Isoleucine--tRNA ligase, cytoplasmic (IARS1) in Bos taurus

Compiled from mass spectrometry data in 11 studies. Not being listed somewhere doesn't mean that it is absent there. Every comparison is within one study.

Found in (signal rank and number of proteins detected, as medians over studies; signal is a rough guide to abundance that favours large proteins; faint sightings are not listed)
- 8-12 cell embryo  rank 170 of 1600 (1 study)
- arcuate nucleus  rank 350 of 4300 (1 study)
- 4-6 cell embryo  rank 260 of 1600 (1 study)
- rumen epithelium  rank 430 of 3000 (1 study)
- kidney  rank 590 of 5200 (1 study)
- granulosa cells  rank 520 of 4100 (1 study)
- blastocyst  rank 460 of 2200 (2 studies, 310 to 620)
- myoblasts  rank 780 of 4800 (1 study)
- embryo  rank 480 of 1700 (1 study)
- endometrial epithelial cells  rank 480 of 1700 (1 study)
- submandibular gland  rank 900 of 3100 (1 study)

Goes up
- pregnancy month >7 vs month 1-2 [corpus luteum of German Fleckvieh dairy cows]: 2.5-fold (n=8)